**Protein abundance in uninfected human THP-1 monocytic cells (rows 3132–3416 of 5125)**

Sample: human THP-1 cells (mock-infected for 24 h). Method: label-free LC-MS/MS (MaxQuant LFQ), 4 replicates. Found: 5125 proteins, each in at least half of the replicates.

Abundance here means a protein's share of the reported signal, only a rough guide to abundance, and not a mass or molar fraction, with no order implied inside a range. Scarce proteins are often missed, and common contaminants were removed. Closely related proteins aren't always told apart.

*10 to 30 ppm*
ATP-binding cassette sub-family D member 1 (ABCD1)
sn-1-specific diacylglycerol lipase ABHD11 (ABHD11)
Long-chain-fatty-acid--CoA ligase 1 (ACSL1)
Arf-GAP with dual PH domain-containing protein 1 (ADAP1)
N(4)-(beta-N-acetylglucosaminyl)-L-asparaginase (AGA)
1-acyl-sn-glycerol-3-phosphate acyltransferase beta (AGPAT2)
A-kinase anchor protein 17A (AKAP17A)
Cytosolic 10-formyltetrahydrofolate dehydrogenase (ALDH1L1)
Methylmalonate-semialdehyde/malonate-semialdehyde dehydrogenase [acylating], mitochondrial (ALDH6A1)
Dolichyl-phosphate beta-glucosyltransferase (ALG5)
RNA demethylase ALKBH5 (ALKBH5)
Ankyrin repeat and LEM domain-containing protein 2 (ANKLE2)
Ankyrin repeat domain-containing protein 17 (ANKRD17)
Serine/threonine-protein phosphatase 6 regulatory ankyrin repeat subunit B (ANKRD44)
Arfaptin-2 (ARFIP2)
AT-rich interactive domain-containing protein 3A (ARID3A)
Armadillo-like helical domain-containing protein 3 (ARMH3)
Aspartyl/asparaginyl beta-hydroxylase (ASPH)
Atlastin-2 (ATL2)
Renin receptor (ATP6AP2)
Bcl-2 homologous antagonist/killer (BAK1)
Bone morphogenetic protein 8B (BMP8B/BMP8A)
Bromodomain-containing protein 8 (BRD8)
Uncharacterized protein C11orf98 (C11orf98)
Caspase recruitment domain-containing protein 6 (CARD6)
Caspase-2 (CASP2)
Coiled-coil and C2 domain-containing protein 1A (CC2D1A)
Coiled-coil domain-containing protein 12 (CCDC12)
Coiled-coil domain-containing protein 43 (CCDC43)
Cell division cycle protein 23 homolog (CDC23)
Cyclin-dependent kinase 9 (CDK9)
Threonylcarbamoyladenosine tRNA methylthiotransferase (CDKAL1)
Centromere protein C (CENPC)
Centrosomal protein of 164 kDa (CEP164)
Ceramide transfer protein (CERT1)
CGG triplet repeat-binding protein 1 (CGGBP1)
Protein Churchill (CHURC1)
Cytosolic iron-sulfur assembly component 2B (CIAO2B)
CAP-Gly domain-containing linker protein 1 (CLIP1)
Coilin (COIL)
Collagen alpha-2(IX) chain (COL9A2)
COMM domain-containing protein 3 (COMMD3)
COMM domain-containing protein 4 (COMMD4)
COMM domain-containing protein 8 (COMMD8)
COP9 signalosome complex subunit 7b (COPS7B)
2-methoxy-6-polyprenyl-1,4-benzoquinol methylase, mitochondrial (COQ5)
Carnitine O-acetyltransferase (CRAT)
Protein CREG1 (CREG1)
Protein disulfide isomerase CRELD2 (CRELD2)
Quinone oxidoreductase-like protein 1 (CRYZL1)
CTTNBP2 N-terminal-like protein (CTTNBP2NL)
Homeobox protein cut-like 1 (CUX1)
Spliceosome-associated protein CWC27 homolog (CWC27)
NADH-cytochrome b5 reductase 1 (CYB5R1)
Cytochrome b-245 chaperone 1 (CYBC1)
Lanosterol 14-alpha demethylase (CYP51A1)
mRNA-decapping enzyme 1A (DCP1A)
Dynactin subunit 6 (DCTN6)
N(G),N(G)-dimethylarginine dimethylaminohydrolase 1 (DDAH1)
ATP-dependent RNA helicase DDX55 (DDX55)
DENN domain-containing protein 4B (DENND4B)
Dehydrogenase/reductase SDR family member 4 (DHRS4)
Pre-mRNA-splicing factor ATP-dependent RNA helicase DHX16 (DHX16)
ATP-dependent DNA/RNA helicase DHX36 (DHX36)
DnaJ homolog subfamily A member 4 (DNAJA4)
DnaJ homolog subfamily C member 1 (DNAJC1)
DnaJ homolog subfamily C member 10 (DNAJC10)
Deoxyhypusine hydroxylase (DOHH)
3-beta-hydroxysteroid-Delta(8),Delta(7)-isomerase (EBP)
Eukaryotic elongation factor 2 kinase (EEF2K)
Elongation factor-like GTPase 1 (EFL1)
RNA polymerase II elongation factor ELL (ELL)
Echinoderm microtubule-associated protein-like 2 (EML2)
Exocyst complex component 1 (EXOC1)
Oxaloacetate tautomerase FAHD2A, mitochondrial (FAHD2A/FAHD2B)
F-BAR domain only protein 2 (FCHO2)
FYVE, RhoGEF and PH domain-containing protein 3 (FGD3)
Ketosamine-3-kinase (FN3KRP)
Protein farnesyltransferase subunit beta (FNTB)
Forkhead box protein P1 (FOXP1)
N-acetylgalactosamine kinase (GALK2)
Polypeptide N-acetylgalactosaminyltransferase 1 (GALNT1)
Glutamine amidotransferase-like class 1 domain-containing protein 1 (GATD1)
Grancalcin (GCA)
GRIP and coiled-coil domain-containing protein 2 (GCC2)
Glutamate--cysteine ligase catalytic subunit (GCLC)
Ganglioside-induced differentiation-associated protein 2 (GDAP2)
ADP-ribosylation factor-binding protein GGA1 (GGA1)
Glucose-induced degradation protein 8 homolog (GID8)
DNA replication complex GINS protein PSF3 (GINS3)
DNA replication complex GINS protein SLD5 (GINS4)
GDP-mannose 4,6 dehydratase (GMDS)
Guanine nucleotide-binding protein-like 1 (GNL1)
Golgin subfamily A member 8Q (GOLGA8Q/GOLGA8R/GOLGA8N/…)
Protein GOLM2 (GOLM2)
Golgi SNAP receptor complex member 1 (GOSR1)
G-protein-signaling modulator 3 (GPSM3)
Glutamate-rich WD repeat-containing protein 1 (GRWD1)
Genetic suppressor element 1 (GSE1)
Transcription initiation factor IIE subunit beta (GTF2E2)
Guanylate kinase (GUK1)
HAUS augmin-like complex subunit 6 (HAUS6)
E3 ubiquitin-protein ligase HECTD3 (HECTD3)
HIG1 domain family member 1A, mitochondrial (HIGD1A)
Heme oxygenase 1 (HMOX1)
Homer protein homolog 3 (HOMER3)
Heat shock factor protein 1 (HSF1)
Heat shock 70 kDa protein 13 (HSPA13)
Protein-S-isoprenylcysteine O-methyltransferase (ICMT)
Intraflagellar transport protein 27 homolog (IFT27)
U3 small nucleolar ribonucleoprotein protein IMP3 (IMP3)
SOSS complex subunit C (INIP)
Integrator complex subunit 11 (INTS11)
Integrator complex subunit 4 (INTS4)
Integrator complex subunit 6 (INTS6)
Integrator complex subunit 7 (INTS7)
Importin-11 (IPO11)
Importin-8 (IPO8)
Integrin beta-6 (ITGB6)
Tyrosine-protein kinase JAK1 (JAK1)
Bifunctional arginine demethylase and lysyl-hydroxylase JMJD6 (JMJD6)
Histone acetyltransferase KAT7 (KAT7)
Kinesin-like protein KIF22 (KIF22)
Histone-lysine N-methyltransferase 2A (KMT2A)
Small kinetochore-associated protein (KNSTRN)
Kinetochore-associated protein 1 (KNTC1)
EKC/KEOPS complex subunit LAGE3 (LAGE3)
Inner nuclear membrane protein Man1 (LEMD3)
LIM domain-containing protein 1 (LIMD1)
Protein LSM12 (LSM12)
E3 ubiquitin-protein transferase MAEA (MAEA)
Melanoma-associated antigen D2 (MAGED2)
Mitogen-activated protein kinase kinase kinase 20 (MAP3K20)
Mitogen-activated protein kinase 9 (MAPK9)
MAP kinase-activated protein kinase 2 (MAPKAPK2)
Mitochondrial antiviral-signaling protein (MAVS)
Methyl-CpG-binding domain protein 3 (MBD3)
Mediator of RNA polymerase II transcription subunit 16 (MED16)
Mediator of RNA polymerase II transcription subunit 29 (MED29)
Myocyte-specific enhancer factor 2C (MEF2C)
RNA N(6)-adenosine-methyltransferase METTL16 (METTL16)
MAX gene-associated protein (MGA)
MICAL-like protein 1 (MICALL1)
DNA mismatch repair protein Mlh1 (MLH1)
MOB-like protein phocein (MOB4)
Mannose-6-phosphate isomerase (MPI)
Large ribosomal subunit protein bL20m (MRPL20)
Large ribosomal subunit protein mL63 (MRPL57)
Small ribosomal subunit protein uS11m (MRPS11)
DNA mismatch repair protein Msh3 (MSH3)
Metal-response element-binding transcription factor 2 (MTF2)
Myotubularin-related protein 12 (MTMR12)
Poly(A) RNA polymerase, mitochondrial (MTPAP)
Myeloid differentiation primary response protein MyD88 (MYD88)
Mitotic-spindle organizing protein 2B (MZT2B/MZT2A)
Glutamine-dependent NAD(+) synthetase (NADSYN1)
Neutral cholesterol ester hydrolase 1 (NCEH1)
Putative neutrophil cytosol factor 1C (NCF1C/NCF1/NCF1B)
SH2/SH3 adapter protein NCK1 (NCK1)
Protein NDRG1 (NDRG1)
NADH dehydrogenase [ubiquinone] 1 alpha subcomplex subunit 11 (NDUFA11)
NADH dehydrogenase [ubiquinone] 1 beta subcomplex subunit 8, mitochondrial (NDUFB8)
Deaminated glutathione amidase (NIT1)
U3 small nucleolar RNA-associated protein NOL7 (NOL7)
Ribosyldihydronicotinamide dehydrogenase [quinone] (NQO2)
Histone-lysine N-methyltransferase NSD3 (NSD3)
Cytosolic 5'-nucleotidase 3A (NT5C3A)
5'-nucleotidase domain-containing protein 3 (NT5DC3)
N-terminal Xaa-Pro-Lys N-methyltransferase 1 (NTMT1)
ADP-ribose pyrophosphatase, mitochondrial (NUDT9)
Nucleoporin p58/p45 (NUP58)
ADP-ribose glycohydrolase OARD1 (OARD1)
Prolyl 3-hydroxylase OGFOD1 (OGFOD1)
Protein OS-9 (OS9)
Oxysterol-binding protein-related protein 9 (OSBPL9)
Phosphoprotein associated with glycosphingolipid-enriched microdomains 1 (PAG1)
Serine/threonine-protein kinase PAK 1 (PAK1)
Bifunctional 3'-phosphoadenosine 5'-phosphosulfate synthase 2 (PAPSS2)
Protein PAT1 homolog 1 (PATL1)
Pterin-4-alpha-carbinolamine dehydratase (PCBD1)
3-phosphoinositide-dependent protein kinase 1 (PDPK1/PDPK2P)
Chronophin (PDXP)
Prefoldin subunit 4 (PFDN4)
Phosphoglucomutase-1 (PGM1)
Phosphatidylinositol 4-kinase alpha (PI4KA)
GPI-anchor transamidase (PIGK)
GPI-anchor transamidase component PIGS (PIGS)
Cytosolic phospholipase A2 (PLA2G4A)
DNA-directed RNA polymerases I and III subunit RPAC2 (POLR1D)
Nuclear envelope pore membrane protein POM 121 (POM121)
Amidophosphoribosyltransferase (PPAT)
Peptidyl-prolyl cis-trans isomerase C (PPIC)
Serine/threonine-protein phosphatase 1 regulatory subunit 10 (PPP1R10)
Protein phosphatase inhibitor 2 (PPP1R2/PPP1R2B)
Serine/threonine-protein phosphatase 2A 56 kDa regulatory subunit epsilon isoform (PPP2R5E)
Serine/threonine-protein phosphatase 4 regulatory subunit 1 (PPP4R1)
Prolyl endopeptidase-like (PREPL)
Proteasome inhibitor PI31 subunit (PSMF1)
Prostaglandin E synthase 2 (PTGES2)
Transcriptional regulator QRICH1 (QRICH1)
Queuine tRNA-ribosyltransferase accessory subunit 2 (QTRT2)
Ras-related protein Rab-13 (RAB13)
Ras-related protein Rab-5B (RAB5B)
Rab GTPase-binding effector protein 1 (RABEP1)
Geranylgeranyl transferase type-2 subunit beta (RABGGTB)
Ran-binding protein 10 (RANBP10)
Retinoblastoma-binding protein 5 (RBBP5)
Proto-oncogene c-Rel (REL)
RNA exonuclease 4 (REXO4)
RanBP2-like and GRIP domain-containing protein 3 (RGPD3/RGPD4)
Regulator of G-protein signaling 14 (RGS14)
RAB7A-interacting MON1-CCZ1 complex subunit 1 (RIMOC1)
Serine/threonine-protein kinase RIO1 (RIOK1)
Regulator of microtubule dynamics protein 3 (RMDN3)
E3 ubiquitin-protein transferase RMND5A (RMND5A)
2-5A-dependent ribonuclease (RNASEL)
E3 ubiquitin-protein ligase RNF126 (RNF126)
E3 ubiquitin-protein ligase RNF181 (RNF181)
RING finger protein 214 (RNF214)
Ribosome production factor 1 (RPF1)
Regulation of nuclear pre-mRNA domain-containing protein 1A (RPRD1A)
Ribosomal protein S6 kinase alpha-4 (RPS6KA4)
Retinoic acid receptor RXR-beta (RXRB/RXRG)
SAP30-binding protein (SAP30BP)
Splicing factor, arginine/serine-rich 19 (SCAF1)
Lysosome membrane protein 2 (SCARB2)
Retinoid-inducible serine carboxypeptidase (SCPEP1)
Succinate dehydrogenase assembly factor 4, mitochondrial (SDHAF4)
Splicing factor, suppressor of white-apricot homolog (SFSWAP)
Histone RNA hairpin-binding protein (SLBP)
Adenosine 3'-phospho 5'-phosphosulfate transporter 1 (SLC35B2)
SWI/SNF-related matrix-associated actin-dependent regulator of chromatin subfamily B member 1 (SMARCB1)
Maspardin (SPG21)
28S rRNA (uridine-N(3))-methyltransferase (SPOUT1)
Signal transducer and activator of transcription 5B (STAT5B/STAT5A)
Serine/threonine-protein kinase 38 (STK38)
SURP and G-patch domain-containing protein 1 (SUGP1)
Pre-mRNA-splicing factor SYF2 (SYF2)
TBC1 domain family member 10B (TBC1D10B)
Telomeric repeat-binding factor 2 (TERF2)
Thrombospondin-1 (THBS1)
Mitochondrial import inner membrane translocase subunit Tim10 (TIMM10)
Toll-like receptor 2 (TLR2)
Transmembrane 9 superfamily member 4 (TM9SF4)
Transmembrane protein 126A (TMEM126A)
Transmembrane protein 214 (TMEM214)
Transmembrane protein 256 (TMEM256)
Transmembrane protein 33 (TMEM33)
DNA topoisomerase 2-binding protein 1 (TOPBP1)
Tropomyosin beta chain (TPM2)
TNF receptor-associated factor 2 (TRAF2)
Trafficking protein particle complex subunit 4 (TRAPPC4)
CCA tRNA nucleotidyltransferase 1, mitochondrial (TRNT1)
Transient receptor potential cation channel subfamily V member 2 (TRPV2)
TSC22 domain family protein 4 (TSC22D4)
Tetratricopeptide repeat protein 27 (TTC27)
Thioredoxin-interacting protein (TXNIP)
TYRO protein tyrosine kinase-binding protein (TYROBP)
Ubiquitin-conjugating enzyme E2 A (UBE2A)
Ubiquitin-conjugating enzyme E2 E2 (UBE2E2/UBE2E3)
Ubiquitin-conjugating enzyme E2 G2 (UBE2G2)
Ubiquitin-conjugating enzyme E2 H (UBE2H)
Ubiquitin-like protein 4A (UBL4A)
Regulator of nonsense transcripts 3B (UPF3B)
Ubiquitin-related modifier 1 (URM1)
Ubiquitin carboxyl-terminal hydrolase 24 (USP24)
U3 small nucleolar RNA-associated protein 6 homolog (UTP6)
Pantetheinase (VNN1)
Vacuolar protein sorting-associated protein 18 homolog (VPS18)
Vacuolar protein sorting-associated protein 37A (VPS37A)
Vacuolar protein sorting-associated protein 45 (VPS45)
WD repeat-containing protein 11 (WDR11)
WD repeat-containing protein 46 (WDR46)
tRNA (34-2'-O)-methyltransferase regulator WDR6 (WDR6)
WD repeat-containing protein 81 (WDR81)
5'-3' exoribonuclease 1 (XRN1)
Protein YIPF5 (YIPF5)
Zinc finger CCCH domain-containing protein 7A (ZC3H7A)
Zinc finger matrin-type protein 2 (ZMAT2)
MYND-type zinc finger-containing chromatin reader ZMYND8 (ZMYND8)
Zinc finger protein 217 (ZNF217)
Zinc finger protein 428 (ZNF428)
Zinc finger protein 512B (ZNF512B)
Zinc finger protein 706 (ZNF706)
Zinc finger ZZ-type and EF-hand domain-containing protein 1 (ZZEF1)